# Protein content of extracellular vesicles from uterine fluid of healthy postpartum dairy cows (Bos taurus) (1 to 232 of 1163)

Uterine fluid was collected by flushing both uterine horns of dairy cows about five weeks after calving. These cows had been judged free of clinical and subclinical endometritis by clinical and cytological examination. Extracellular vesicles, the small membrane-bound particles that cells release and that carry proteins between them, were isolated from the fluid by size-exclusion chromatography. Their proteins were then identified by shotgun mass spectrometry.

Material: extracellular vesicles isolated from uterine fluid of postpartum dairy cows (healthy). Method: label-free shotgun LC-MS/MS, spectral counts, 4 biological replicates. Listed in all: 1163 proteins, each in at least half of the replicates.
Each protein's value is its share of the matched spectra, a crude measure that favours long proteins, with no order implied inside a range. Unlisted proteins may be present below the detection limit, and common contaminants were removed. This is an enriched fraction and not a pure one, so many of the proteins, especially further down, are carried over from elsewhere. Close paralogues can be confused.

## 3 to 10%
Lactotransferrin (LTF)	known location: secreted and cytoplasmic granule

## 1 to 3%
Ig mu chain C region (A0A3Q1M032)
Alpha-2-macroglobulin (A2M)	known location: secreted
Actin, cytoplasmic 1 (ACTB)	known location: cytoplasm and cytoskeleton
Aminopeptidase N (ANPEP)	known location: cell membrane
Complement C3 (C3)	known location: secreted and cell surface
Clathrin heavy chain 1 (CLTC)	known location: cytoplasmic vesicle membrane and membrane
Clusterin (CLU)	known location: secreted and nucleus
VWFD domain-containing protein (MUC5B)

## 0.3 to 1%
AHNAK nucleoprotein (AHNAK)
Albumin (ALB)	known location: secreted
Alkaline phosphatase, tissue-nonspecific isozyme (ALPL)	known location: cell membrane and extracellular vesicle membrane
Annexin A1 (ANXA1)	known location: nucleus and cytoplasm
Annexin A2 (ANXA2)	known location: secreted and extracellular space
Sodium/potassium-transporting ATPase subunit alpha-1 (ATP1A1)	known location: cell membrane and basolateral cell membrane
BAR/IMD domain-containing adapter protein 2 (BAIAP2)	known location: cytoplasm and membrane
Brain acid soluble protein 1 (BASP1)	known location: cell membrane and cell projection
BPI fold-containing family B member 1 (BPIFB1)	known location: secreted
Calcium-activated chloride channel regulator 1 (CLCA1)
Scavenger receptor cysteine-rich domain-containing protein DMBT1 (DMBT1)
Desmoplakin (DSP)
Cytoplasmic dynein 1 heavy chain 1 (DYNC1H1)
Elongation factor 1-alpha 1 (EEF1A1)	known location: cytoplasm and nucleus
Ectonucleotide pyrophosphatase/phosphodiesterase family member 3 (ENPP3)	known location: cell membrane and apical cell membrane
Ezrin (EZR)	known location: apical cell membrane and cell projection
Uncharacterized protein (FCGBP)
Fibrinogen alpha chain (FGA)	known location: secreted
Fibrinogen beta chain (FGB)	known location: secreted
Fibrinogen gamma-B chain (FGG)	known location: secreted
Filamin A (FLNA)
Filamin B (FLNB)
Fibronectin (FN1)	known location: secreted and extracellular space
Glyceraldehyde-3-phosphate dehydrogenase (GAPDH)	known location: cytoplasm and cytosol
Guanine nucleotide-binding protein G(I)/G(S)/G(T) subunit beta-2 (GNB2)	known location: cytoplasm and perinuclear region
Heat shock cognate 71 kDa protein (HSPA8)	known location: cytoplasm and melanosome
Galectin-3-binding protein (LGALS3BP)	known location: secreted and extracellular space
Ig-like domain-containing protein (LOC524810)
Mucin 4, cell surface associated (MUC4)
Major vault protein (MVP)	known location: cytoplasm and nucleus
Myosin heavy chain 14 (MYH14)
Na(+)/H(+) exchange regulatory cofactor NHE-RF1 (NHERF1)	known location: cytoplasm and apical cell membrane
5'-nucleotidase (NT5E)	known location: cell membrane
Polymeric immunoglobulin receptor (PIGR)	known location: cell membrane and secreted
Prominin 1 (PROM1)
Large ribosomal subunit protein uL22 (RPL17)
Large ribosomal subunit protein uL3 (RPL3/RPL3L)	known location: nucleus and nucleolus
Large ribosomal subunit protein uL18 (RPL5)	known location: cytoplasm and nucleus
Large ribosomal subunit protein eL8 (RPL7A)	known location: cytoplasm
Large ribosomal subunit protein uL2 (RPL8)	known location: cytoplasm
Ubiquitin-ribosomal protein eS31 fusion protein (RPS27A)	known location: cytoplasm and nucleus
Small ribosomal subunit protein eS1 (RPS3A)	known location: cytoplasm and nucleus
Small ribosomal subunit protein eS8 (RPS8)	known location: cytoplasm and membrane
Spectrin alpha, non-erythrocytic 1 (SPTAN1)
Spectrin beta chain (SPTBN1)
Tubulin alpha-1D chain (TUBA1D/TUBA3)	known location: cytoplasm and cytoskeleton
Tubulin beta-4B chain (TUBB4B)	known location: cytoplasm and cytoskeleton
Versican core protein (VCAN)	known location: secreted and extracellular space

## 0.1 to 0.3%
A0A3Q1LIR5
SEA domain-containing protein (A0A3Q1LQ52)
Uncharacterized protein (A0A3Q1N072)
Ig-like domain-containing protein (A0A3Q1N3I9)
Cytoplasmic aconitate hydratase (ACO1)	known location: cytoplasm and cytosol
Acyl-CoA synthetase long chain family member 4 (ACSL4)
Alpha-actinin-4 (ACTN4)	known location: nucleus and cytoplasm
Anterior gradient 2, protein disulphide isomerase family member (AGR2)
A-kinase anchoring protein 9 (AKAP9)
Aldehyde dehydrogenase family 3 member A2 (ALDH3A2)
Aldehyde dehydrogenase family 3 member B1 (ALDH3B1)	known location: cell membrane
Annexin A11 (ANXA11)	known location: cytoplasm and melanosome
Annexin A4 (ANXA4)	known location: zymogen granule membrane
Apolipoprotein A-I (APOA1)	known location: secreted
BAR/IMD domain containing adaptor protein 2 like 1 (BAIAP2L1)
C4b-binding protein alpha chain (C4BPA)	known location: secreted
Calpain-5 (CAPN5)
CD109 antigen (CD109)
Membrane cofactor protein (CD46)
CD5 molecule like (CD5L)
Complement factor B (CFB)	known location: secreted and cell surface
Craniofacial development protein 2 (CFDP2)
Chloride intracellular channel protein 1 (CLIC1)	known location: nucleus and cytoplasm
Chloride intracellular channel protein 4 (CLIC4)	known location: cytoplasm and cytoskeleton
Coatomer subunit alpha (COPA)	known location: cytoplasm and Golgi
Coatomer subunit beta' (COPB2)	known location: cytoplasm and cytosol
Cystatin-B (CSTB)	known location: cytoplasm
Catenin alpha-1 (CTNNA1)	known location: cytoplasm and cytoskeleton
Catenin delta 1 (CTNND1)
Aspartate--tRNA ligase, cytoplasmic (DARS1)	known location: cytoplasm
ATP-dependent RNA helicase DDX1 (DDX1)	known location: nucleus and cytoplasm
Probable ATP-dependent RNA helicase DDX5 (DDX5)
Early endosome antigen 1 (EEA1)
Elongation factor 2 (EEF2)	known location: cytoplasm and nucleus
EH domain-containing protein 1 (EHD1)	known location: recycling endosome membrane and early endosome membrane
Eukaryotic translation initiation factor 2 subunit 3 (EIF2S3)	known location: cytoplasm and cytosol
phosphopyruvate hydratase (ENO1)
Epithelial cell adhesion molecule (EPCAM)	known location: lateral cell membrane and cell junction
Glutamyl-prolyl-tRNA synthetase 1 (EPRS1)
Epidermal growth factor receptor kinase substrate 8 (EPS8)
Ig-like domain-containing protein (F1MZ96)
Prothrombin (F2)	known location: secreted and extracellular space
Constitutive coactivator of PPAR-gamma-like protein 1 (FAM120A)	known location: cytoplasm and cell membrane
Flap endonuclease 1 (FEN1)	known location: nucleus and nucleolus
Sushi domain-containing protein (G3N0S9)
Rab GDP dissociation inhibitor beta (GDI2)	known location: cytoplasm and membrane
G protein subunit alpha i2 (GNAI2)
Guanine nucleotide-binding protein G(I)/G(S)/G(T) subunit beta-1 (GNB1)
Golgin A4 (GOLGA4)
Gelsolin (GSN)	known location: cytoplasm and cytoskeleton
H1.10 linker histone (H1-10)
Histone H1.2 (H1-2)	known location: nucleus and chromosome
Hemoglobin subunit beta (HBB)
Heterogeneous nuclear ribonucleoprotein K (HNRNPK)	known location: cytoplasm and nucleus
Heterogeneous nuclear ribonucleoprotein U (HNRNPU)
Heteroous nuclear ribonucleoprotein U like 2 (HNRNPUL2)
Haptoglobin (HP)	known location: secreted and extracellular space
Heat shock protein HSP 90-alpha (HSP90AA1)	known location: nucleus and cytoplasm
Heat shock protein HSP 90-beta (HSP90AB1)	known location: cytoplasm and melanosome
Endoplasmin (HSP90B1)	known location: endoplasmic reticulum and sarcoplasmic reticulum lumen
Heat shock 70 kDa protein 1B (HSPA1B/HSPA1A)	known location: cytoplasm and cytoskeleton
Endoplasmic reticulum chaperone BiP (HSPA5)	known location: endoplasmic reticulum and melanosome
Heat shock protein beta-1 (HSPB1)	known location: cytoplasm and nucleus
Immunoglobulin light chain, lambda gene cluster (IGL@)
Interleukin enhancer binding factor 3 (ILF3)
Ras GTPase-activating-like protein IQGAP1 (IQGAP1)
Inter-alpha-trypsin inhibitor heavy chain H1 (ITIH1)	known location: secreted
Immunoglobulin J chain (JCHAIN)
Keratin, type I cytoskeletal 19 (KRT19)
Kinectin 1 (KTN1)
Large ribosomal subunit protein eL21 (LOC132344312)
LDL receptor related protein 2 (LRP2)
Microtubule-associated protein (MAP4)
Neprilysin (MME)
Mesothelin (MSLN)
Moesin (MSN)	known location: cell membrane and cytoplasm
Mucin-1 (MUC1)	known location: apical cell membrane and cell membrane
Mucin 13, cell surface associated (MUC13)
Myosin-10 (MYH10)	known location: cell projection and lamellipodium
Myosin regulatory light chain 12B (MYL12B/MYL9)
Myosin light polypeptide 6 (MYL6)
Unconventional myosin-Ib (MYO1B)
Unconventional myosin-Ic (MYO1C)	known location: cytoplasm and nucleus
Myoferlin (MYOF)
Nucleolin (NCL)
Nuclear mitotic apparatus protein 1 (NUMA1)
Protein disulfide-isomerase (P4HB)	known location: endoplasmic reticulum and melanosome
Polyadenylate-binding protein (PABPC4)
Poly(rC)-binding protein 4 (PCBP4/PCBP1)	known location: cytoplasm
Programmed cell death 6 interacting protein (PDCD6IP)
Pyridoxal kinase (PDXK)	known location: cytoplasm and cytosol
Na(+)/H(+) exchange regulatory cofactor NHE-RF3 (PDZK1)	known location: membrane and cell membrane
Phosphoglycerate kinase 1 (PGK1)	known location: cytoplasm and cytosol
D-3-phosphoglycerate dehydrogenase (PHGDH)
Pyruvate kinase (PKM)
Purine nucleoside phosphorylase (PNP)	known location: cytoplasm
Peptidyl-prolyl cis-trans isomerase A (PPIA)	known location: cytoplasm and secreted
Peroxiredoxin-1 (PRDX1)	known location: cytoplasm
Peroxiredoxin-6 (PRDX6)	known location: cytoplasm and lysosome
cAMP-dependent protein kinase type II-alpha regulatory subunit (PRKAR2A)	known location: cytoplasm and cell membrane
Prominin 2 (PROM2)
Polypyrimidine tract-binding protein 1 (PTBP1)	known location: nucleus
Small ribosomal subunit protein RACK1 (RACK1)	known location: cell membrane and cytoplasm
Ral GTPase activating protein catalytic subunit alpha 2 (RALGAPA2)
GTP-binding nuclear protein Ran (RAN)	known location: nucleus and cytoplasm
Arginine--tRNA ligase, cytoplasmic (RARS1)	known location: cytoplasm and cytosol
Transforming protein RhoA (RHOA)	known location: cell membrane and cytoplasm
Large ribosomal subunit protein uL1 (RPL10A)	known location: cytoplasm
Large ribosomal subunit protein uL16-like (RPL10L/RPL10)	known location: cytoplasm
Large ribosomal subunit protein uL11 (RPL12)	known location: cytoplasm
Large ribosomal subunit protein eL13 (RPL13)	known location: cytoplasm
Large ribosomal subunit protein eL14 (RPL14)	known location: cytoplasm
Large ribosomal subunit protein eL18 (RPL18)	known location: cytoplasm and cytosol
Large ribosomal subunit protein eL20 (RPL18A)	known location: cytoplasm
Large ribosomal subunit protein uL14 (RPL23)	known location: cytoplasm
Large ribosomal subunit protein uL23 (RPL23A)	known location: cytoplasm and nucleus
Large ribosomal subunit protein eL24 (RPL24)	known location: cytoplasm
Large ribosomal subunit protein uL15 (RPL27A)	known location: cytoplasm
Large ribosomal subunit protein eL28 (RPL28)	known location: cytoplasm
Large ribosomal subunit protein eL30 (RPL30)	known location: cytoplasm
Large ribosomal subunit protein eL32 (RPL32)	known location: cytoplasm
Large ribosomal subunit protein eL36 (RPL36)	known location: cytoplasm and cytosol
Large ribosomal subunit protein uL4 (RPL4)	known location: cytoplasm
Large ribosomal subunit protein eL6 (RPL6)	known location: cytoplasm and cytosol
Large ribosomal subunit protein uL30 (RPL7)	known location: cytoplasm
60S acidic ribosomal protein P0 (RPLP0)
Small ribosomal subunit protein uS17 (RPS11)	known location: cytoplasm and nucleus
Small ribosomal subunit protein uS11 (RPS14)
Small ribosomal subunit protein uS8 (RPS15A)	known location: cytoplasm and nucleus
Small ribosomal subunit protein uS9 (RPS16)	known location: cytoplasm and nucleus
Small ribosomal subunit protein uS5 (RPS2)	known location: cytoplasm and nucleus
Small ribosomal subunit protein uS12 (RPS23)	known location: cytoplasm and cytosol
Small ribosomal subunit protein eS27-like (RPS27L)
Small ribosomal subunit protein uS3 (RPS3)	known location: cytoplasm and nucleus
Small ribosomal subunit protein eS6 (RPS6)	known location: cytoplasm and nucleus
Ribosome binding protein 1 (RRBP1)
RNA-splicing ligase RtcB homolog (RTCB)	known location: nucleus and cytoplasm
Syndecan binding protein (SDCBP)
Spectrin beta chain (SPTBN2)
STOM protein (STOM)
Sulfotransferase 1A1 (SULT1A1)	known location: cytoplasm
Synaptotagmin binding cytoplasmic RNA interacting protein (SYNCRIP)
Testin (TES)	known location: cytoplasm and cell junction
Serotransferrin (TF)	known location: secreted
TKT protein (TKT)
Triosephosphate isomerase (TPI1)	known location: cytoplasm
E3 ubiquitin/ISG15 ligase TRIM25 (TRIM25)
Tubulin beta-5 chain (TUBB5)	known location: cytoplasm and cytoskeleton
Thioredoxin (TXN)	known location: nucleus and cytoplasm
Uroplakin-3b-like protein 1 (UPK3BL1)	known location: membrane
Transitional endoplasmic reticulum ATPase (VCP)	known location: cytoplasm and cytosol
Vanin 2 (VNN2)
Vitronectin (VTN)
Y-box-binding protein 1 (YBX1)	known location: cytoplasm and nucleus
14-3-3 protein zeta/delta (YWHAZ)	known location: cytoplasm and melanosome

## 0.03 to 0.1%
Ig-like domain-containing protein (A0A3Q1LFA6)
Agrin (AGRN)
Cofilin-2 (CFL2/CFL1)
G protein subunit alpha z (GNAZ)
Heteroous nuclear ribonucleoprotein L (HNRNPL)
Lysine--tRNA ligase (KARS1)
Unconventional myosin-Id (MYO1D)
Polyadenylate-binding protein 1 (PABPC1)
Platelet-activating factor acetylhydrolase IB subunit beta (PAFAH1B1)
Plectin (PLEC)
small monomeric GTPase (RAB1A)
Ras-related protein Rap-1A (RAP1A)
Large ribosomal subunit protein eL27 (RPL27)
60S ribosomal protein L34 (RPL34)
Large ribosomal subunit protein eL43 (RPL37A)
Small ribosomal subunit protein eS24 (RPS24)
RuvB-like helicase (RUVBL1)
SEC31 homolog A, COPII coat complex component (SEC31A)
Antithrombin-III (SERPINC1)
Transmembrane emp24 domain-containing protein 10 (TMED10)

Lactotransferrin, an iron-binding antimicrobial protein of mucosal secretions, leads the list, alongside mucosal secretory proteins such as MUC5B, BPIFB1, DMBT1, CLCA1 and the polymeric immunoglobulin receptor. Vesicle-associated and membrane proteins such as clusterin, ezrin, aminopeptidase N, 5'-nucleotidase, EHD1 and CHMP2A are also present. Plasma proteins including fibrinogen chains, albumin, complement C3 and alpha-2-macroglobulin are prominent and likely co-isolate with the vesicles from the fluid. Values are each protein's share of all spectra in the sample, not absolute amounts; because they derive from spectral counts, very large proteins such as mucins and dynein heavy chain may rank higher than their molar amounts warrant.